## Equus caballus RABEP2 – Rab GTPase-binding effector protein 2

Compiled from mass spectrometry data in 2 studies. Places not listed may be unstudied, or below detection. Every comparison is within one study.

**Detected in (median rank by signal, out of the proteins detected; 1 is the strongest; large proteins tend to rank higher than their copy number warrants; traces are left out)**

  superficial digital flexor tendon  rank 2200 of 4600 (1 study)
  myofibroblasts  rank 2000 of 3200 (1 study)
  deep digital flexor tendon  rank 2300 of 3900 (1 study)
  common digital extensor tendon  rank 2400 of 3800 (1 study)